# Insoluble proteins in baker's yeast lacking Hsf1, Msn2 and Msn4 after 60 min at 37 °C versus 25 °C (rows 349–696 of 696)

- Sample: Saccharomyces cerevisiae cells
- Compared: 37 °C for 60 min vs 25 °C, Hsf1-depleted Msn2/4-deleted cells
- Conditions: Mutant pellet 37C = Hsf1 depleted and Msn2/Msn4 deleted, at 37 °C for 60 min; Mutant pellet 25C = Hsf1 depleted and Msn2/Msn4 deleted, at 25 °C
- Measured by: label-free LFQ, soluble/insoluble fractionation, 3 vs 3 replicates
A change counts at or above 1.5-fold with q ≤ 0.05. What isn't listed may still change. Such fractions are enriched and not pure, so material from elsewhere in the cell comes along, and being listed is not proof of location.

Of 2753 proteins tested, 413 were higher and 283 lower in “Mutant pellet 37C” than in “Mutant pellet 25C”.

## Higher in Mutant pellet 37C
Symbol	Accession	Protein name	Fold change	Consistent replicates
YKL033W-A	Q86ZR7	Probable pseudouridine-5'-phosphatase YKL033W-A	2.8×	3/3
CAB3	P36076	Coenzyme A biosynthesis protein 3	2.8×	3/3
NAB6	Q03735	RNA-binding protein NAB6	2.8×	3/3
COG2	P53271	Conserved oligomeric Golgi complex subunit 2	2.8×	3/3
PRE8	P23639	Proteasome subunit alpha type-2	2.7×	3/3
BPL1	P48445	Biotin--protein ligase	2.7×	3/3
TPS3	P38426	Trehalose synthase complex regulatory subunit TPS3	2.7×	3/3
ADE16	P54113	Bifunctional purine biosynthesis protein ADE16	2.7×	3/3
LAP3	Q01532	Cysteine proteinase 1, mitochondrial	2.7×	3/3
SOL1	P50278	6-phosphogluconolactonase-like protein 1	2.7×	3/3
MRN1	Q08925	RNA-binding protein MRN1	2.7×	3/3
SEC28	P40509	Coatomer subunit epsilon	2.7×	3/3
GRX1	P25373	Glutaredoxin-1	2.7×	3/3
CMP2	P14747	Serine/threonine-protein phosphatase 2B catalytic subunit A2	2.7×	3/3
RMT2	Q03305	Protein arginine N-methyltransferase 2	2.7×	3/3
ADE1	P27616	Phosphoribosylaminoimidazole-succinocarboxamide synthase	2.6×	3/3
VPS29	P38759	Vacuolar protein sorting-associated protein 29	2.6×	3/3
GPP1	P41277	Glycerol-1-phosphate phosphohydrolase 1	2.6×	3/3
NBP35	P52920	Cytosolic Fe-S cluster assembly factor NBP35	2.6×	3/3
NIT3	P49954	Omega-amidase NIT3	2.6×	3/3
SKI3	P17883	Superkiller protein 3	2.6×	3/3
PTC3	P34221	Protein phosphatase 2C homolog 3	2.6×	3/3
RAM2	P29703	Protein farnesyltransferase/geranylgeranyltransferase type-1 subunit alpha	2.6×	3/3
TUM1	Q08686	Thiosulfate sulfurtransferase TUM1	2.6×	3/3
PGM1	P33401	Phosphoglucomutase 1	2.6×	3/3
COS3/COS2/COS4/…	P0CX13	Protein COS3	2.6×	3/3
CAP2	P13517	F-actin-capping protein subunit beta	2.6×	3/3
MDM34	P53083	Mitochondrial distribution and morphology protein 34	2.6×	3/3
TSA1	P34760	Peroxiredoxin TSA1	2.6×	3/3
GIM5	Q04493	Prefoldin subunit 5	2.6×	3/3
HDA3	Q06623	HDA1 complex subunit 3	2.5×	3/3
BCH1	Q05029	Protein BCH1	2.5×	3/3
APL1	P27351	AP-2 complex subunit beta	2.5×	3/3
SFB2	P53953	SED5-binding protein 2	2.5×	3/3
PRX1	P34227	Peroxiredoxin PRX1, mitochondrial	2.5×	3/3
DSK2	P48510	Ubiquitin domain-containing protein DSK2	2.5×	3/3
SKI2	P35207	Antiviral helicase SKI2	2.4×	3/3
MPD1	Q12404	Protein disulfide-isomerase MPD1	2.4×	3/3
YHI9	P38765	Uncharacterized isomerase YHI9	2.4×	3/3
PHO85	P17157	Cyclin-dependent protein kinase PHO85	2.4×	3/3
SWC4	P53201	SWR1-complex protein 4	2.4×	3/3
PRD1	P25375	Saccharolysin	2.4×	3/3
EHD3	P28817	Small ribosomal subunit protein mS47	2.4×	3/3
LUC7	Q07508	Protein LUC7	2.4×	3/3
ARG4	P04076	Argininosuccinate lyase	2.4×	3/3
NMT1	P14743	Glycylpeptide N-tetradecanoyltransferase	2.4×	3/3
SHB17	P36136	Sedoheptulose 1,7-bisphosphatase	2.4×	3/3
UTH1	P36135	Probable secreted beta-glucosidase UTH1	2.4×	3/3
DUG1	P43616	Cys-Gly metallodipeptidase DUG1	2.4×	3/3
SQS1	P53866	Protein SQS1	2.3×	3/3
PGI1	P12709	Glucose-6-phosphate isomerase	2.3×	3/3
PPH21	P23594	Serine/threonine-protein phosphatase PP2A-1 catalytic subunit	2.3×	3/3
SKI8	Q02793	Antiviral protein SKI8	2.3×	3/3
YSA1	Q01976	ADP-ribose pyrophosphatase	2.3×	3/3
PRB1	P09232	Cerevisin	2.3×	3/3
ROM2	P51862	RHO1 GDP-GTP exchange protein 2	2.3×	3/3
SQT1	P35184	Ribosome assembly protein SQT1	2.3×	3/3
RNR2	P09938	Ribonucleoside-diphosphate reductase small chain 1	2.3×	3/3
SLH1	P53327	RQC trigger complex helicase SLH1	2.3×	3/3
BUD6	P41697	Bud site selection protein 6	2.3×	3/3
TDH2	P00358	Glyceraldehyde-3-phosphate dehydrogenase 2	2.3×	3/3
PRE5	P40302	Proteasome subunit alpha type-6	2.3×	3/3
PRE3	P38624	Proteasome subunit beta type-1	2.3×	3/3
SLM1	P40485	Phosphatidylinositol 4,5-bisphosphate-binding protein SLM1	2.3×	3/3
VMA7	P39111	V-type proton ATPase subunit F	2.3×	3/3
SEC53	P07283	Phosphomannomutase	2.2×	3/3
PMI40	P29952	Mannose-6-phosphate isomerase	2.2×	3/3
VPS24	P36095	Vacuolar protein-sorting-associated protein 24	2.2×	2/2
MRP51	Q02950	Small ribosomal subunit protein bS1m	2.2×	3/3
SLT2	Q00772	Mitogen-activated protein kinase SLT2/MPK1	2.2×	3/3
QRI1	P43123	UDP-N-acetylglucosamine pyrophosphorylase	2.2×	3/3
ADH1	P00330	Alcohol dehydrogenase 1	2.2×	3/3
INO80	P53115	Chromatin-remodeling ATPase INO80	2.2×	3/3
GPM1	P00950	Phosphoglycerate mutase 1	2.2×	3/3
GFA1	P14742	Glutamine--fructose-6-phosphate aminotransferase [isomerizing]	2.2×	3/3
PBY1	P38254	Probable tubulin--tyrosine ligase PBY1	2.2×	3/3
GRX4	P32642	Monothiol glutaredoxin-4	2.2×	3/3
GNA1	P43577	Glucosamine 6-phosphate N-acetyltransferase	2.2×	3/3
CDC37	P06101	Hsp90 co-chaperone Cdc37	2.2×	3/3
PYP1	P53981	Polyol phosphate phosphatase PYP1	2.2×	3/3
LSC2	P53312	Succinate--CoA ligase [ADP-forming] subunit beta, mitochondrial	2.2×	3/3
TWF1	P53250	Twinfilin-1	2.2×	3/3
EFM5	P53200	Protein-lysine N-methyltransferase EFM5	2.2×	3/3
NPT1	P39683	Nicotinate phosphoribosyltransferase	2.2×	3/3
MPM1	P40364	Mitochondrial peculiar membrane protein 1	2.2×	3/3
MLP1	Q02455	Protein MLP1	2.1×	3/3
ADE57	P07244	Bifunctional purine biosynthetic protein ADE5,7	2.1×	3/3
GPD1	Q00055	Glycerol-3-phosphate dehydrogenase [NAD(+)] 1	2.1×	3/3
MCA1	Q08601	Metacaspase-1	2.1×	3/3
TPS2	P31688	Trehalose-phosphatase	2.1×	3/3
CAB2	P40506	Phosphopantothenate--cysteine ligase CAB2	2.1×	3/3
NIF3	P53081	NGG1-interacting factor 3	2.1×	3/3
YTA7	P40340	ATPase histone chaperone YTA7	2.1×	3/3
RPB4	P20433	DNA-directed RNA polymerase II subunit RPB4	2.1×	3/3
UBC7	Q02159	Ubiquitin-conjugating enzyme E2 7	2.1×	3/3
SHS1	Q07657	Seventh homolog of septin 1	2.1×	3/3
TOM1	Q03280	E3 ubiquitin-protein ligase TOM1	2.1×	3/3
STE23	Q06010	A-factor-processing enzyme	2.1×	3/3
DAS2	Q12084	Putative uridine kinase DAS2	2.1×	3/3
SCW4	P53334	Probable family 17 glucosidase SCW4	2.1×	3/3
CAP1	P28495	F-actin-capping protein subunit alpha	2.1×	3/3
HSP26	P15992	Heat shock protein 26	2.1×	3/3
PFK2	P16862	ATP-dependent 6-phosphofructokinase subunit beta	2.1×	3/3
CDC28	P00546	Cyclin-dependent kinase 1	2.1×	3/3
YMR178W	Q03219	Uncharacterized protein YMR178W	2×	3/3
URE2	P23202	Transcriptional regulator URE2	2×	3/3
ARF2	P19146	ADP-ribosylation factor 2	2×	3/3
CPA2	P03965	Carbamoyl phosphate synthase arginine-specific large chain	2×	3/3
DUN1	P39009	DNA damage response protein kinase DUN1	2×	3/3
COQ5	P49017	2-methoxy-6-polyprenyl-1,4-benzoquinol methylase, mitochondrial	2×	2/2
GLN1	P32288	Glutamine synthetase	2×	3/3
SRB2	P34162	Mediator of RNA polymerase II transcription subunit 20	2×	3/3
PUP2	P32379	Proteasome subunit alpha type-5	2×	3/3
PRE1	P22141	Proteasome subunit beta type-4	2×	3/3
YHB1	P39676	Flavohemoprotein	2×	3/3
YLR179C	Q06252	Uncharacterized protein YLR179C	2×	3/3
VPS5	Q92331	Vacuolar protein sorting-associated protein 5	2×	3/3
DMA1	P38823	E3 ubiquitin-protein ligase DMA1	2×	3/3
MCM6	P53091	DNA replication licensing factor MCM6	2×	3/3
SAM4	Q08985	Homocysteine S-methyltransferase 2	2×	3/3
SEC26	P41810	Coatomer subunit beta	2×	3/3
YGL039W	P53183	Putative uncharacterized oxidoreductase YGL039W	2×	3/3
YJL055W	P47044	LOG family protein YJL055W	2×	3/3
PHO13	P19881	4-nitrophenylphosphatase	2×	3/3
KEL1	P38853	Kelch repeat-containing protein 1	1.9×	3/3
BAT2	P47176	Branched-chain-amino-acid aminotransferase, cytosolic	1.9×	3/3
RPT3	P33298	26S proteasome regulatory subunit 6B homolog	1.9×	3/3
DLD2	P46681	D-2-hydroxyglutarate--pyruvate transhydrogenase DLD2	1.9×	3/3
RPN11	P43588	Ubiquitin carboxyl-terminal hydrolase RPN11	1.9×	3/3
PRE6	P40303	Proteasome subunit alpha type-4	1.9×	3/3
TRP2	P00899	Anthranilate synthase component 1	1.9×	3/3
MSN5	P52918	Protein MSN5	1.9×	3/3
ARO2	P28777	Chorismate synthase ARO2	1.9×	3/3
FUS3	P16892	Mitogen-activated protein kinase FUS3	1.9×	3/3
XPT1	P47165	Xanthine phosphoribosyltransferase 1	1.9×	3/3
APE2	P32454	Aminopeptidase 2, mitochondrial	1.9×	3/3
CYS3	P31373	Cystathionine gamma-lyase	1.9×	3/3
REX2	P54964	Oligoribonuclease, mitochondrial	1.9×	3/3
SER33	P40510	D-3-phosphoglycerate dehydrogenase 2	1.9×	3/3
VID30	P53076	GID complex subunit 1	1.9×	3/3
PRE2	P30656	Proteasome subunit beta type-5	1.9×	3/3
DNM1	P54861	Dynamin-related protein DNM1	1.9×	3/3
ARO8	P53090	Aromatic/aminoadipate aminotransferase 1	1.8×	3/3
PAN6	P40459	Pantoate--beta-alanine ligase	1.8×	3/3
ALT1	P52893	Alanine aminotransferase, mitochondrial	1.8×	3/3
DLD3	P39976	D-2-hydroxyglutarate--pyruvate transhydrogenase DLD3	1.8×	3/3
SCJ1	P25303	DnaJ-related protein SCJ1	1.8×	3/3
PDI1	P17967	Protein disulfide-isomerase	1.8×	3/3
PEP3	P27801	Vacuolar membrane protein PEP3	1.8×	3/3
TY1B-PL/TY1B-LR2	Q12414	Transposon Ty1-PL Gag-Pol polyprotein	1.8×	3/3
RSM10	Q03201	Small ribosomal subunit protein uS10m	1.8×	3/3
RVS161	P25343	Reduced viability upon starvation protein 161	1.8×	3/3
PUP3	P25451	Proteasome subunit beta type-3	1.8×	3/3
HIS1	P00498	ATP phosphoribosyltransferase	1.8×	3/3
DCC1	P25559	Sister chromatid cohesion protein DCC1	1.8×	3/3
NPL4	P33755	Nuclear protein localization protein 4	1.8×	3/3
CDC19	P00549	Pyruvate kinase 1	1.8×	3/3
ARC35	P53731	Actin-related protein 2/3 complex subunit 2	1.8×	3/3
UFD2	P54860	E4 ubiquitin-protein ligase UFD2	1.8×	3/3
HEM12	P32347	Uroporphyrinogen decarboxylase	1.8×	3/3
RTG2	P32608	Retrograde regulation protein 2	1.8×	3/3
GCV2	P49095	Glycine dehydrogenase (decarboxylating), mitochondrial	1.8×	3/3
KAR2	P16474	Endoplasmic reticulum chaperone BiP	1.8×	3/3
SFB3	P38810	SED5-binding protein 3	1.8×	3/3
SSD1	P24276	Protein SSD1	1.7×	3/3
DID2	P69771	Vacuolar protein-sorting-associated protein 46	1.7×	3/3
CCS1	P40202	Superoxide dismutase 1 copper chaperone	1.7×	3/3
YNK1	P36010	Nucleoside diphosphate kinase	1.7×	3/3
FBA1	P14540	Fructose-bisphosphate aldolase	1.7×	3/3
ADE12	P80210	Adenylosuccinate synthetase	1.7×	3/3
SHM2	P37291	Serine hydroxymethyltransferase, cytosolic	1.7×	3/3
PUP1	P25043	Proteasome subunit beta type-2	1.7×	3/3
ENO2	P00925	Enolase 2	1.7×	3/3
YMR226C	Q05016	NADP-dependent 3-hydroxy acid dehydrogenase	1.7×	3/3
MET6	P05694	5-methyltetrahydropteroyltriglutamate--homocysteine methyltransferase	1.7×	3/3
FUM1	P08417	Fumarate hydratase, mitochondrial	1.7×	3/3
TRP5	P00931	Tryptophan synthase	1.7×	3/3
MYO5	Q04439	Myosin-5	1.7×	3/3
EXG1	P23776	Glucan 1,3-beta-glucosidase I/II	1.7×	3/3
SCL1	P21243	Proteasome subunit alpha type-1	1.7×	3/3
RET2	P43621	Coatomer subunit delta	1.7×	3/3
HAT1	Q12341	Histone acetyltransferase type B catalytic subunit	1.7×	3/3
RPT5	P33297	26S proteasome regulatory subunit 6A	1.7×	3/3
PFK1	P16861	ATP-dependent 6-phosphofructokinase subunit alpha	1.7×	3/3
TAL1	P15019	Transaldolase	1.7×	3/3
SPE3	Q12074	Spermidine synthase SPE3	1.7×	3/3
ZWF1	P11412	Glucose-6-phosphate 1-dehydrogenase	1.6×	3/3
PAN5	P38787	2-dehydropantoate 2-reductase	1.6×	3/3
AKL1	P38080	Serine/threonine-protein kinase AKL1	1.6×	3/3
SNF1	P06782	Carbon catabolite-derepressing protein kinase	1.6×	3/3
SOD2	P00447	Superoxide dismutase [Mn], mitochondrial	1.6×	3/3
SEC18	P18759	Vesicular-fusion protein SEC18	1.6×	3/3
SEC27	P41811	Coatomer subunit beta'	1.6×	3/3
DCP2	P53550	m7GpppN-mRNA hydrolase	1.6×	3/3
SEC24	P40482	Protein transport protein SEC24	1.6×	3/3
PRE7	P23724	Proteasome subunit beta type-6	1.6×	3/3
FCY1	Q12178	Cytosine deaminase	1.6×	3/3
NUM1	Q00402	Nuclear migration protein NUM1	1.6×	3/3
IDH2	P28241	Isocitrate dehydrogenase [NAD] subunit 2, mitochondrial	1.6×	3/3
CRM1	P30822	Exportin-1	1.6×	3/3
ARO4	P32449	Phospho-2-dehydro-3-deoxyheptonate aldolase, tyrosine-inhibited	1.6×	3/3
VMA2	P16140	V-type proton ATPase subunit B	1.6×	3/3
YPR148C	Q06523	Uncharacterized protein YPR148C	1.6×	3/3
APL4	Q12028	AP-1 complex subunit gamma-1	1.6×	3/3
ADH3	P07246	Alcohol dehydrogenase 3, mitochondrial	1.5×	3/3
GLR1	P41921	Glutathione reductase	1.5×	3/3
RPT6	Q01939	26S proteasome regulatory subunit 8 homolog	1.5×	3/3
CGI121	Q03705	EKC/KEOPS complex subunit CGI121	1.5×	3/3
RPN1	P38764	26S proteasome regulatory subunit RPN1	1.5×	3/3
TPI1	P00942	Triosephosphate isomerase	1.5×	3/3
EMW1	P42842	Essential for maintenance of the cell wall protein 1	1.5×	3/3
CSR1	Q06705	Phosphatidylinositol transfer protein CSR1	1.5×	3/3
EDC3	P39998	Enhancer of mRNA-decapping protein 3	1.5×	3/3
PUF3	Q07807	mRNA-binding protein PUF3	1.5×	3/3
HOM3	P10869	Aspartokinase	1.5×	3/3
ERO1	Q03103	Endoplasmic oxidoreductin-1	1.5×	3/3
UBA1	P22515	Ubiquitin-activating enzyme E1 1	1.5×	3/3
GLY1	P37303	Low specificity L-threonine aldolase	1.5×	3/3

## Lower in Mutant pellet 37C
Gene	Protein id	Protein name	Fold change	Consistent replicates
GPA1	P08539	Guanine nucleotide-binding protein alpha-1 subunit	1.8×	3/3
RSA4	P25382	Ribosome assembly protein 4	1.8×	3/3
SNU13	P39990	13 kDa ribonucleoprotein-associated protein	1.8×	3/3
NOP12	Q08208	Nucleolar protein 12	1.8×	3/3
RPA43	P46669	DNA-directed RNA polymerase I subunit RPA43	1.8×	3/3
RPF1	P38805	Ribosome production factor 1	1.8×	3/3
YMC1	P32331	Mitochondrial glycine transporter YMC1	1.8×	3/3
ALG11	P53954	GDP-Man:Man(3)GlcNAc(2)-PP-Dol alpha-1,2-mannosyltransferase	1.8×	3/3
ERP1	Q05359	Protein ERP1	1.8×	3/3
ERV41	Q04651	ER-derived vesicles protein ERV41	1.8×	3/3
YME1	P32795	Mitochondrial inner membrane i-AAA protease supercomplex subunit YME1	1.8×	3/3
GAS1	P22146	1,3-beta-glucanosyltransferase GAS1	1.8×	3/3
TAF1	P46677	Transcription initiation factor TFIID subunit 1	1.8×	3/3
OST1	P41543	Dolichyl-diphosphooligosaccharide--protein glycosyltransferase subunit 1	1.8×	3/3
MRPL1	Q04599	Large ribosomal subunit protein uL1m	1.8×	3/3
TFA2	P36145	Transcription initiation factor IIE subunit beta	1.8×	3/3
NCA2	Q12374	Nuclear control of ATPase protein 2	1.8×	3/3
CDC42	P19073	Cell division control protein 42	1.7×	3/3
GAS3	Q03655	Probable 1,3-beta-glucanosyltransferase GAS3	1.7×	3/3
TCB3	Q03640	Tricalbin-3	1.7×	3/3
EFG1	Q3E705	rRNA-processing protein EFG1	1.7×	3/3
NHP2	P32495	H/ACA ribonucleoprotein complex subunit NHP2	1.7×	3/3
HIS3	P06633	Imidazoleglycerol-phosphate dehydratase	1.7×	3/3
NHP6B	P11633	Non-histone chromosomal protein 6B	1.7×	3/3
IMD4	P50094	Inosine-5'-monophosphate dehydrogenase 4	1.7×	3/3
PHB1	P40961	Prohibitin-1	1.7×	3/3
YBT1	P32386	ATP-dependent bile acid permease	1.7×	3/3
CHS5	Q12114	Chitin biosynthesis protein CHS5	1.7×	3/3
AIM6	Q07716	Altered inheritance of mitochondria protein 6	1.7×	3/3
ALR1	Q08269	Magnesium transporter ALR1	1.7×	3/3
EGD2	P38879	Nascent polypeptide-associated complex subunit alpha	1.7×	3/3
PCT1	P13259	Choline-phosphate cytidylyltransferase	1.7×	3/3
SNC2	P33328	Synaptobrevin homolog 2	1.7×	3/3
CST26	P38226	2-acyl-1-lysophosphatidylinositol acyltransferase	1.7×	3/3
MIR1	P23641	Mitochondrial phosphate carrier protein	1.7×	3/3
HAS1	Q03532	ATP-dependent RNA helicase HAS1	1.7×	3/3
SLX9	P53251	Ribosome biogenesis protein SLX9	1.7×	3/3
NSG1	P38837	Protein NSG1	1.7×	3/3
RPA49	Q01080	DNA-directed RNA polymerase I subunit RPA49	1.7×	3/3
ELO2	P25358	Fatty acid elongase 2	1.7×	3/3
SUI3	P09064	Eukaryotic translation initiation factor 2 subunit beta	1.7×	3/3
ENA5/ENA2/ENA1	Q12691	Sodium/potassium exporting P-type ATPase 5	1.7×	3/3
YNR021W	P53723	UPF0674 endoplasmic reticulum membrane protein YNR021W	1.7×	3/3
YIF1	P53845	Protein transport protein YIF1	1.7×	3/3
RPA190	P10964	DNA-directed RNA polymerase I subunit RPA190	1.7×	3/3
QCR7	P00128	Cytochrome b-c1 complex subunit 7, mitochondrial	1.7×	3/3
PWP2	P25635	Periodic tryptophan protein 2	1.7×	3/3
NOG1	Q02892	Nucleolar GTP-binding protein 1	1.7×	3/3
PMT4	P46971	Dolichyl-phosphate-mannose--protein mannosyltransferase 4	1.7×	3/3
RRP5	Q05022	rRNA biogenesis protein RRP5	1.7×	3/3
HXT3	P32466	Low-affinity glucose transporter HXT3	1.7×	3/3
UTP10	P42945	U3 small nucleolar RNA-associated protein 10	1.7×	3/3
ERB1	Q04660	Ribosome biogenesis protein ERB1	1.7×	3/3
MRD1	Q06106	Multiple RNA-binding domain-containing protein 1	1.7×	3/3
RIM2	P38127	Mitochondrial pyrimidine nucleotide transporter RIM2	1.7×	3/3
ATP5	P09457	ATP synthase subunit 5, mitochondrial	1.7×	3/3
CBF5	P33322	H/ACA ribonucleoprotein complex subunit CBF5	1.6×	3/3
PDR12	Q02785	ATP-dependent permease PDR12	1.6×	3/3
ARE2	P53629	Sterol O-acyltransferase 2	1.6×	3/3
MAK11	P20484	Protein MAK11	1.6×	3/3
PET10	P36139	Protein PET10	1.6×	3/3
EBP2	P36049	rRNA-processing protein EBP2	1.6×	3/3
MNN2	P38069	Alpha-1,2-mannosyltransferase MNN2	1.6×	3/3
PUF6	Q04373	Pumilio homology domain family member 6	1.6×	3/3
HXT7/HXT6	P39004	High-affinity hexose transporter HXT7	1.6×	3/3
NUP157	P40064	Nucleoporin NUP157	1.6×	3/3
RSN1	Q03516	Uncharacterized protein RSN1	1.6×	3/3
COX2	P00410	Cytochrome c oxidase subunit 2	1.6×	3/3
MTR4	P47047	ATP-dependent RNA helicase DOB1	1.6×	3/3
MCR1	P36060	NADH-cytochrome b5 reductase 2	1.6×	3/3
UTP18	P40362	U3 small nucleolar RNA-associated protein 18	1.6×	3/3
ERG2	P32352	C-8 sterol isomerase ERG2	1.6×	3/3
ROK1	P45818	ATP-dependent RNA helicase ROK1	1.6×	3/3
NUP116	Q02630	Nucleoporin NUP116/NSP116	1.6×	3/3
HCS1	P34243	DNA polymerase alpha-associated DNA helicase A	1.6×	3/3
TRM1	P15565	tRNA (guanine(26)-N(2))-dimethyltransferase, mitochondrial	1.6×	3/3
MIC19	P43594	MICOS complex subunit MIC19	1.6×	3/3
NCP1	P16603	NADPH--cytochrome P450 reductase	1.6×	3/3
ATF2	P53296	Alcohol O-acetyltransferase 2	1.6×	3/3
NOP2	P40991	25S rRNA (cytosine(2870)-C(5))-methyltransferase	1.6×	3/3
COT1	P32798	Vacuolar zinc transporter COT1	1.6×	3/3
RPL28	P02406	Large ribosomal subunit protein uL15	1.6×	3/3
AAC1	P04710	ADP,ATP carrier protein 1	1.6×	3/3
BRX1	Q08235	Ribosome biogenesis protein BRX1	1.6×	3/3
PET9	P18239	ADP,ATP carrier protein 2	1.6×	3/3
IPI3	P53877	Pre-rRNA-processing protein IPI3	1.6×	3/3
UTP8	P53276	U3 small nucleolar RNA-associated protein 8	1.6×	3/3
KEX1	P09620	Pheromone-processing carboxypeptidase KEX1	1.6×	3/3
RPS8B/RPS8A	P0CX40	Small ribosomal subunit protein eS8B	1.6×	3/3
HRB1	P38922	Serine/arginine (SR)-type shuttling mRNA binding protein HRB1	1.6×	3/3
RPL33B	P41056	Large ribosomal subunit protein eL33B	1.6×	3/3
SYH1	Q02875	SMY2 homolog 2	1.6×	3/3
RPL6B	P05739	Large ribosomal subunit protein eL6B	1.6×	3/3
STE24	P47154	CAAX prenyl protease 1	1.6×	3/3
DBP3	P20447	ATP-dependent RNA helicase DBP3	1.6×	3/3
SPC3	Q12133	Signal peptidase complex subunit 3	1.6×	3/3
RPS9B	P05755	Small ribosomal subunit protein uS4B	1.6×	3/3
POM33	Q12164	Pore membrane protein of 33 kDa	1.6×	3/3
NOP53	Q12080	Ribosome biogenesis protein NOP53	1.6×	3/3
RBD2	Q12270	Rhomboid-type serine protease 2	1.6×	3/3
RPS6B/RPS6A	P0CX38	Small ribosomal subunit protein eS6B	1.6×	3/3
SPF1	P39986	Endoplasmic reticulum transmembrane helix translocase	1.6×	3/3
BPT1	P14772	Bile pigment transporter 1	1.6×	3/3
EMP70	P32802	Transmembrane 9 superfamily member 1	1.6×	3/3
RPL8B	P29453	Large ribosomal subunit protein eL8B	1.6×	3/3
NOC2	P39744	Nucleolar complex protein 2	1.5×	3/3
YET3	Q07451	Endoplasmic reticulum transmembrane protein 3	1.5×	3/3
YTM1	Q12024	Ribosome biogenesis protein YTM1	1.5×	3/3
LEM3	P42838	Phospholipid-transporting ATPase accessory subunit LEM3	1.5×	3/3
HHF1	P02309	Histone H4	1.5×	3/3
YDR476C	Q03362	Uncharacterized protein YDR476C	1.5×	3/3
ASM4	Q05166	Nucleoporin ASM4	1.5×	3/3
SDA1	P53313	Protein SDA1	1.5×	3/3
NUP170	P38181	Nucleoporin NUP170	1.5×	3/3
MAK21	Q12176	Ribosome biogenesis protein MAK21	1.5×	3/3
ERG7	P38604	Lanosterol synthase ERG7	1.5×	3/3
TIF3	P34167	Eukaryotic translation initiation factor 4B	1.5×	3/3
ATP7	P30902	ATP synthase subunit d, mitochondrial	1.5×	3/3
RPL20B/RPL20A	P0CX24	Large ribosomal subunit protein eL20B	1.5×	3/3
SNQ2	P32568	Protein SNQ2	1.5×	3/3
RPS17B/RPS17A	P14127	Small ribosomal subunit protein eS17B	1.5×	3/3
RPL18B/RPL18A	P0CX50	Large ribosomal subunit protein eL18B	1.5×	3/3
NIP7	Q08962	60S ribosome subunit biogenesis protein NIP7	1.5×	3/3
NOP14	Q99207	Nucleolar complex protein 14	1.5×	3/3
DBP6	P53734	ATP-dependent RNA helicase DBP6	1.5×	3/3
SRP40	P32583	Suppressor protein SRP40	1.5×	3/3
VMA10	P48836	V-type proton ATPase subunit G	1.5×	3/3
CPS1	P27614	Carboxypeptidase S	1.5×	3/3
TIF4632	P39936	Eukaryotic initiation factor 4F subunit p130	1.5×	3/3
RPL30	P14120	Large ribosomal subunit protein eL30	1.5×	3/3